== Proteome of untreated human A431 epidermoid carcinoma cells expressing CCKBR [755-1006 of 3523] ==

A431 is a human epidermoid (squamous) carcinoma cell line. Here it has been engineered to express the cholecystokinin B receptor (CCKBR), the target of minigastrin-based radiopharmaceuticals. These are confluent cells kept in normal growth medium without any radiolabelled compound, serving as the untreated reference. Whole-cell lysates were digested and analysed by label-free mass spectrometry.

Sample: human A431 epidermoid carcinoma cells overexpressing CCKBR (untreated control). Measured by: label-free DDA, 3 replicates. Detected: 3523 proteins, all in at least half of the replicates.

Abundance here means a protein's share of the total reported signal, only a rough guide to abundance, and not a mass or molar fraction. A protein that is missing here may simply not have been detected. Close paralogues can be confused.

GPD2 (Glycerol-3-phosphate dehydrogenase, mitochondrial) [P43304]: 0.022%; CLUH (Clustered mitochondria protein homolog) [O75153]: 0.022%; ARHGAP1 (Rho GTPase-activating protein 1) [Q07960]: 0.022%; SLIRP (SRA stem-loop-interacting RNA-binding protein, mitochondrial) [Q9GZT3]: 0.022%; BSG (Basigin) [P35613]: 0.021%; PPID (Peptidyl-prolyl cis-trans isomerase D) [Q08752]: 0.021%; HCFC1 (Host cell factor 1) [P51610]: 0.021%; UBE2M (NEDD8-conjugating enzyme Ubc12) [P61081]: 0.021%; COMT (Catechol O-methyltransferase) [P21964]: 0.021%; U2SURP (U2 snRNP-associated SURP motif-containing protein) [O15042]: 0.021%; COX5A (Cytochrome c oxidase subunit 5A, mitochondrial) [P20674]: 0.021%; PDLIM5 (PDZ and LIM domain protein 5) [Q96HC4]: 0.021%; COX4I1 (Cytochrome c oxidase subunit 4 isoform 1, mitochondrial) [P13073]: 0.021%; ELOC (Elongin-C) [Q15369]: 0.021%; DNMT1 (DNA (cytosine-5)-methyltransferase 1) [P26358]: 0.021%; TXNDC17 (Thioredoxin domain-containing protein 17) [Q9BRA2]: 0.021%; UBE2I (SUMO-conjugating enzyme UBC9) [P63279]: 0.021%; HSD17B4 (Peroxisomal multifunctional enzyme type 2) [P51659]: 0.021%; SNU13 (NHP2-like protein 1) [P55769]: 0.02%; NUP93 (Nuclear pore complex protein Nup93) [Q8N1F7]: 0.02%; CD44 (CD44 antigen) [P16070]: 0.02%; SLC25A3 (Solute carrier family 25 member 3) [Q00325]: 0.02%.
RPS21 (Small ribosomal subunit protein eS21) [P63220]: 0.02%; PSMD4 (26S proteasome non-ATPase regulatory subunit 4) [P55036]: 0.02%; UGDH (UDP-glucose 6-dehydrogenase) [O60701]: 0.02%; PSMB7 (Proteasome subunit beta type-7) [Q99436]: 0.02%; BZW1 (eIF5-mimic protein 2) [Q7L1Q6]: 0.02%; EIF1 (Eukaryotic translation initiation factor 1) [P41567]: 0.02%; PRRC2C (Protein PRRC2C) [Q9Y520]: 0.02%; KPNA6 (Importin subunit alpha-7) [O60684]: 0.02%; PCK2 (Phosphoenolpyruvate carboxykinase [GTP], mitochondrial) [Q16822]: 0.02%; CNDP2 (Cytosolic non-specific dipeptidase) [Q96KP4]: 0.02%; POLR1C (DNA-directed RNA polymerases I and III subunit RPAC1) [O15160]: 0.02%; RAC1/RAC3 (Ras-related C3 botulinum toxin substrate 1) [P63000]: 0.02%; MSH6 (DNA mismatch repair protein Msh6) [P52701]: 0.02%; COPE (Coatomer subunit epsilon) [O14579]: 0.02%; PXN (Paxillin) [P49023]: 0.02%; BUB1 (Mitotic checkpoint serine/threonine-protein kinase BUB1) [O43683]: 0.02%; MYH10 (Myosin-10) [P35580]: 0.02%; EEA1 (Early endosome antigen 1) [Q15075]: 0.02%; S100A10 (Protein S100-A10) [P60903]: 0.02%; DAZAP1 (DAZ-associated protein 1) [Q96EP5]: 0.02%; ZNF326 (DBIRD complex subunit ZNF326) [Q5BKZ1]: 0.02%; EIF1AX/EIF1AY (Eukaryotic translation initiation factor 1A, X-chromosomal) [P47813]: 0.02%.
MARS1 (Methionine--tRNA ligase, cytoplasmic) [P56192]: 0.02%; ITGA6 (Integrin alpha-6) [P23229]: 0.02%; TOP2A (DNA topoisomerase 2-alpha) [P11388]: 0.02%; MVP (Major vault protein) [Q14764]: 0.02%; APEH (Acylamino-acid-releasing enzyme) [P13798]: 0.02%; TARDBP (TAR DNA-binding protein 43) [Q13148]: 0.02%; LRRFIP1 (Leucine-rich repeat flightless-interacting protein 1) [Q32MZ4]: 0.02%; TRIP6 (Thyroid receptor-interacting protein 6) [Q15654]: 0.02%; TRIM29 (Tripartite motif-containing protein 29) [Q14134]: 0.02%; NIBAN2 (Protein Niban 2) [Q96TA1]: 0.02%; NCAPD2 (Condensin complex subunit 1) [Q15021]: 0.019%; NUTF2 (Nuclear transport factor 2) [P61970]: 0.019%; PDHA1 (Pyruvate dehydrogenase E1 component subunit alpha, somatic form, mitochondrial) [P08559]: 0.019%; ARPC3 (Actin-related protein 2/3 complex subunit 3) [O15145]: 0.019%; GNL3 (Guanine nucleotide-binding protein-like 3) [Q9BVP2]: 0.019%; KPNA4 (Importin subunit alpha-3) [O00629]: 0.019%; SNRPA1 (U2 small nuclear ribonucleoprotein A') [P09661]: 0.019%; ANXA7 (Annexin A7) [P20073]: 0.019%; OGDH (2-oxoglutarate dehydrogenase complex component E1) [Q02218]: 0.019%; RRP12 (RRP12-like protein) [Q5JTH9]: 0.019%; IGF2BP2 (Insulin-like growth factor 2 mRNA-binding protein 2) [Q9Y6M1]: 0.019%; TNPO1 (Transportin-1) [Q92973]: 0.019%.
DCTN2 (Dynactin subunit 2) [Q13561]: 0.019%; GNL1 (Guanine nucleotide-binding protein-like 1) [P36915]: 0.019%; CCNB1 (G2/mitotic-specific cyclin-B1) [P14635]: 0.019%; PSMD7 (26S proteasome non-ATPase regulatory subunit 7) [P51665]: 0.019%; CPSF6 (Cleavage and polyadenylation specificity factor subunit 6) [Q16630]: 0.019%; RTN4 (Reticulon-4) [Q9NQC3]: 0.019%; PDCD6 (Programmed cell death protein 6) [O75340]: 0.019%; CRYBG1 (Beta/gamma crystallin domain-containing protein 1) [Q9Y4K1]: 0.019%; OTUB1 (Ubiquitin thioesterase OTUB1) [Q96FW1]: 0.019%; SLK (STE20-like serine/threonine-protein kinase) [Q9H2G2]: 0.019%; PSMD5 (26S proteasome non-ATPase regulatory subunit 5) [Q16401]: 0.019%; SRP72 (Signal recognition particle subunit SRP72) [O76094]: 0.019%; SQSTM1 (Sequestosome-1) [Q13501]: 0.019%; ACO1 (Cytoplasmic aconitate hydratase) [P21399]: 0.019%; SCP2 (Sterol carrier protein 2) [P22307]: 0.019%; SNRNP40 (U5 small nuclear ribonucleoprotein 40 kDa protein) [Q96DI7]: 0.019%; PES1 (Pescadillo homolog) [O00541]: 0.019%; PSMB6 (Proteasome subunit beta type-6) [P28072]: 0.018%; CMPK1 (UMP-CMP kinase) [P30085]: 0.018%; ZC3HAV1 (Zinc finger CCCH-type antiviral protein 1) [Q7Z2W4]: 0.018%; ADIRF (Adipogenesis regulatory factor) [Q15847]: 0.018%; CAT (Catalase) [P04040]: 0.018%.
PSMD14 (26S proteasome non-ATPase regulatory subunit 14) [O00487]: 0.018%; TXNL1 (Thioredoxin-like protein 1) [O43396]: 0.018%; TFRC (Transferrin receptor protein 1) [P02786]: 0.018%; ATP1B3 (Sodium/potassium-transporting ATPase subunit beta-3) [P54709]: 0.018%; CDC42 (Cell division control protein 42 homolog) [P60953]: 0.018%; ACTL6A (Actin-like protein 6A) [O96019]: 0.018%; ELOB (Elongin-B) [Q15370]: 0.018%; PC (Pyruvate carboxylase, mitochondrial) [P11498]: 0.018%; CSTF2 (Cleavage stimulation factor subunit 2) [P33240]: 0.018%; UQCRFS1/UQCRFS1P1 (Cytochrome b-c1 complex subunit Rieske, mitochondrial) [P47985]: 0.018%; ECI2 (Enoyl-CoA delta isomerase 2) [O75521]: 0.018%; BCAS2 (Pre-mRNA-splicing factor SPF27) [O75934]: 0.018%; VPS26A (Vacuolar protein sorting-associated protein 26A) [O75436]: 0.018%; EHD2 (EH domain-containing protein 2) [Q9NZN4]: 0.018%; TPM2 (Tropomyosin beta chain) [P07951]: 0.018%; BCLAF1 (Bcl-2-associated transcription factor 1) [Q9NYF8]: 0.018%; CALU (Calumenin) [O43852]: 0.018%; HLA-B (HLA class I histocompatibility antigen, B alpha chain) [P01889]: 0.018%; MTHFD2 (Bifunctional methylenetetrahydrofolate dehydrogenase/cyclohydrolase, mitochondrial) [P13995]: 0.018%; RLIG1 (RNA ligase 1) [Q8N999]: 0.018%; STK26 (Serine/threonine-protein kinase 26) [Q9P289]: 0.018%; NIT2 (Omega-amidase NIT2) [Q9NQR4]: 0.018%.
FADD (FAS-associated death domain protein) [Q13158]: 0.018%; PSMD12 (26S proteasome non-ATPase regulatory subunit 12) [O00232]: 0.017%; HDAC2 (Histone deacetylase 2) [Q92769]: 0.017%; PRPF40A (Pre-mRNA-processing factor 40 homolog A) [O75400]: 0.017%; SRSF9 (Serine/arginine-rich splicing factor 9) [Q13242]: 0.017%; STAU1 (Double-stranded RNA-binding protein Staufen homolog 1) [O95793]: 0.017%; TTC1 (Tetratricopeptide repeat protein 1) [Q99614]: 0.017%; OPA1 (Dynamin-like GTPase OPA1, mitochondrial) [O60313]: 0.017%; TNKS1BP1 (182 kDa tankyrase-1-binding protein) [Q9C0C2]: 0.017%; SBDS (Ribosome maturation protein SBDS) [Q9Y3A5]: 0.017%; PLRG1 (Pleiotropic regulator 1) [O43660]: 0.017%; ARF5 (ADP-ribosylation factor 5) [P84085]: 0.017%; PPL (Periplakin) [O60437]: 0.017%; EBNA1BP2 (Probable rRNA-processing protein EBP2) [Q99848]: 0.017%; ATP6V1B2 (V-type proton ATPase subunit B, brain isoform) [P21281]: 0.017%; SEC31A (Protein transport protein Sec31A) [O94979]: 0.017%; BYSL (Bystin) [Q13895]: 0.017%; CKAP5 (Cytoskeleton-associated protein 5) [Q14008]: 0.017%; TPX2 (Targeting protein for Xklp2) [Q9ULW0]: 0.017%; ACTR1A (Alpha-centractin) [P61163]: 0.017%; EIF5 (Eukaryotic translation initiation factor 5) [P55010]: 0.017%; USO1 (General vesicular transport factor p115) [O60763]: 0.017%.
PYGB (Glycogen phosphorylase, brain form) [P11216]: 0.017%; PITPNB (Phosphatidylinositol transfer protein beta isoform) [P48739]: 0.017%; SNRPD1 (Small nuclear ribonucleoprotein Sm D1) [P62314]: 0.017%; ALDOC (Fructose-bisphosphate aldolase C) [P09972]: 0.017%; FTSJ3 (pre-rRNA 2'-O-ribose RNA methyltransferase FTSJ3) [Q8IY81]: 0.017%; AP1B1 (AP-1 complex subunit beta-1) [Q10567]: 0.017%; IGF2BP3 (Insulin-like growth factor 2 mRNA-binding protein 3) [O00425]: 0.017%; DNAJC7 (DnaJ homolog subfamily C member 7) [Q99615]: 0.017%; PSMB2 (Proteasome subunit beta type-2) [P49721]: 0.017%; ME1 (NADP-dependent malic enzyme) [P48163]: 0.017%; MAGOHB/MAGOH (Protein mago nashi homolog 2) [Q96A72]: 0.017%; TAF15 (TATA-binding protein-associated factor 2N) [Q92804]: 0.016%; JPT2 (Jupiter microtubule associated homolog 2) [Q9H910]: 0.016%; UCHL3 (Ubiquitin carboxyl-terminal hydrolase isozyme L3) [P15374]: 0.016%; DECR1 (2,4-dienoyl-CoA reductase [(3E)-enoyl-CoA-producing], mitochondrial) [Q16698]: 0.016%; SLC25A24 (Mitochondrial adenyl nucleotide antiporter SLC25A24) [Q6NUK1]: 0.016%; TXNDC12 (Thioredoxin domain-containing protein 12) [O95881]: 0.016%; SOD2 (Superoxide dismutase [Mn], mitochondrial) [P04179]: 0.016%; RPS24 (Small ribosomal subunit protein eS24) [P62847]: 0.016%; ARPC1A (Actin-related protein 2/3 complex subunit 1A) [Q92747]: 0.016%; MYO1C (Unconventional myosin-Ic) [O00159]: 0.016%; PACSIN2 (Protein kinase C and casein kinase substrate in neurons protein 2) [Q9UNF0]: 0.016%.
NDRG3 (Protein NDRG3) [Q9UGV2]: 0.016%; RAB11B (Ras-related protein Rab-11B) [Q15907]: 0.016%; DKC1 (H/ACA ribonucleoprotein complex subunit DKC1) [O60832]: 0.016%; ALDH1B1 (Aldehyde dehydrogenase X, mitochondrial) [P30837]: 0.016%; RBM8A (RNA-binding protein 8A) [Q9Y5S9]: 0.016%; RAB1B (Ras-related protein Rab-1B) [Q9H0U4]: 0.016%; RNPEP (Aminopeptidase B) [Q9H4A4]: 0.016%; NUDT21 (Cleavage and polyadenylation specificity factor subunit 5) [O43809]: 0.016%; PREP (Prolyl endopeptidase) [P48147]: 0.016%; SRI (Sorcin) [P30626]: 0.016%; SH3BP1 (SH3 domain-binding protein 1) [Q9Y3L3]: 0.016%; MRTO4 (mRNA turnover protein 4 homolog) [Q9UKD2]: 0.016%; ACIN1 (Apoptotic chromatin condensation inducer in the nucleus) [Q9UKV3]: 0.016%; TRMT10C (tRNA methyltransferase 10 homolog C) [Q7L0Y3]: 0.016%; AGL (Glycogen debranching enzyme) [P35573]: 0.016%; RBM25 (RNA-binding protein 25) [P49756]: 0.016%; NCBP1 (Nuclear cap-binding protein subunit 1) [Q09161]: 0.016%; DDX18 (ATP-dependent RNA helicase DDX18) [Q9NVP1]: 0.016%; SEC23B (Protein transport protein Sec23B) [Q15437]: 0.016%; CHERP (Calcium homeostasis endoplasmic reticulum protein) [Q8IWX8]: 0.016%; COX6B1 (Cytochrome c oxidase subunit 6B1) [P14854]: 0.016%; GSN (Gelsolin) [P06396]: 0.016%.
LAP3 (Cytosol aminopeptidase) [P28838]: 0.016%; EIF2AK2 (Interferon-induced, double-stranded RNA-activated protein kinase) [P19525]: 0.016%; HDHD5 (Haloacid dehalogenase-like hydrolase domain-containing 5) [Q9BXW7]: 0.016%; BOLA2 (BolA-like protein 2) [Q9H3K6]: 0.016%; SNRPA (U1 small nuclear ribonucleoprotein A) [P09012]: 0.016%; GET3 (ATPase GET3) [O43681]: 0.015%; HNRNPH2 (Heterogeneous nuclear ribonucleoprotein H2) [P55795]: 0.015%; PSMB5 (Proteasome subunit beta type-5) [P28074]: 0.015%; TMOD3 (Tropomodulin-3) [Q9NYL9]: 0.015%; GTPBP4 (GTP-binding protein 4) [Q9BZE4]: 0.015%; LYPLA1 (Acyl-protein thioesterase 1) [O75608]: 0.015%; MRPL12 (Large ribosomal subunit protein bL12m) [P52815]: 0.015%; MAP2K2 (Dual specificity mitogen-activated protein kinase kinase 2) [P36507]: 0.015%; LAD1 (Ladinin-1) [O00515]: 0.015%; MYOF (Myoferlin) [Q9NZM1]: 0.015%; NAPA (Alpha-soluble NSF attachment protein) [P54920]: 0.015%; RAB2A (Ras-related protein Rab-2A) [P61019]: 0.015%; RRS1 (Ribosome biogenesis regulatory protein homolog) [Q15050]: 0.015%; WDR43 (WD repeat-containing protein 43) [Q15061]: 0.015%; UQCRH (Cytochrome b-c1 complex subunit 6, mitochondrial) [P07919]: 0.015%; RPA1 (Replication protein A 70 kDa DNA-binding subunit) [P27694]: 0.015%; GLOD4 (Glyoxalase domain-containing protein 4) [Q9HC38]: 0.015%.
UBA6 (Ubiquitin-like modifier-activating enzyme 6) [A0AVT1]: 0.015%; PABPC4 (Polyadenylate-binding protein 4) [Q13310]: 0.015%; SNCG (Gamma-synuclein) [O76070]: 0.015%; SON (Protein SON) [P18583]: 0.015%; CYC1 (Cytochrome c1, heme protein, mitochondrial) [P08574]: 0.015%; TGM2 (Protein-glutamine gamma-glutamyltransferase 2) [P21980]: 0.015%; RPS28 (Small ribosomal subunit protein eS28) [P62857]: 0.015%; VBP1 (Prefoldin subunit 3) [P61758]: 0.015%; SNX1 (Sorting nexin-1) [Q13596]: 0.015%; BCAP31 (B-cell receptor-associated protein 31) [P51572]: 0.015%; FARSA (Phenylalanine--tRNA ligase alpha subunit) [Q9Y285]: 0.015%; FKBP3 (Peptidyl-prolyl cis-trans isomerase FKBP3) [Q00688]: 0.015%; CYRIB (CYFIP-related Rac1 interactor B) [Q9NUQ9]: 0.015%; PFDN5 (Prefoldin subunit 5) [Q99471]: 0.015%; CCAR1 (Cell division cycle and apoptosis regulator protein 1) [Q8IX12]: 0.015%; RANBP2 (E3 SUMO-protein ligase RanBP2) [P49792]: 0.015%; ADSL (Adenylosuccinate lyase) [P30566]: 0.015%; PPP1CB (Serine/threonine-protein phosphatase PP1-beta catalytic subunit) [P62140]: 0.015%; XPNPEP1 (Xaa-Pro aminopeptidase 1) [Q9NQW7]: 0.015%; MTREX (Exosome RNA helicase MTR4) [P42285]: 0.015%; YTHDF3 (YTH domain-containing family protein 3) [Q7Z739]: 0.015%; NCAPH (Condensin complex subunit 2) [Q15003]: 0.015%.
SRP54 (Signal recognition particle subunit SRP54) [P61011]: 0.015%; ARPC1B (Actin-related protein 2/3 complex subunit 1B) [O15143]: 0.015%; PFDN2 (Prefoldin subunit 2) [Q9UHV9]: 0.015%; MT-CO2 (Cytochrome c oxidase subunit 2) [P00403]: 0.015%; PRMT5 (Protein arginine N-methyltransferase 5) [O14744]: 0.015%; GFM1 (Elongation factor G, mitochondrial) [Q96RP9]: 0.014%; CIAPIN1 (Anamorsin) [Q6FI81]: 0.014%; ACAD9 (Complex I assembly factor ACAD9, mitochondrial) [Q9H845]: 0.014%; TES (Testin) [Q9UGI8]: 0.014%; SNW1 (SNW domain-containing protein 1) [Q13573]: 0.014%; SSBP1 (Single-stranded DNA-binding protein, mitochondrial) [Q04837]: 0.014%; SERPINB1 (Leukocyte elastase inhibitor) [P30740]: 0.014%; RAB5C (Ras-related protein Rab-5C) [P51148]: 0.014%; EPS8L2 (Epidermal growth factor receptor kinase substrate 8-like protein 2) [Q9H6S3]: 0.014%; ATP5PD (ATP synthase peripheral stalk subunit d, mitochondrial) [O75947]: 0.014%; DCTPP1 (dCTP pyrophosphatase 1) [Q9H773]: 0.014%; RAE1 (mRNA export factor RAE1) [P78406]: 0.014%; SNX3 (Sorting nexin-3) [O60493]: 0.014%; TBL1XR1 (F-box-like/WD repeat-containing protein TBL1XR1) [Q9BZK7]: 0.014%; ARL3 (ADP-ribosylation factor-like protein 3) [P36405]: 0.014%; ATXN10 (Ataxin-10) [Q9UBB4]: 0.014%; PMM2 (Phosphomannomutase 2) [O15305]: 0.014%.
IDH3B (Isocitrate dehydrogenase [NAD] subunit beta, mitochondrial) [O43837]: 0.014%; TPD52 (Tumor protein D52) [P55327]: 0.014%; NAA50 (N-alpha-acetyltransferase 50) [Q9GZZ1]: 0.014%; LONP1 (Lon protease homolog, mitochondrial) [P36776]: 0.014%; RFC2 (Replication factor C subunit 2) [P35250]: 0.014%; ATP5PB (ATP synthase peripheral stalk subunit b, mitochondrial) [P24539]: 0.014%; MTPN (Myotrophin) [P58546]: 0.014%; PKP2 (Plakophilin-2) [Q99959]: 0.014%; DNAJB11 (DnaJ homolog subfamily B member 11) [Q9UBS4]: 0.014%; CLTB (Clathrin light chain B) [P09497]: 0.014%.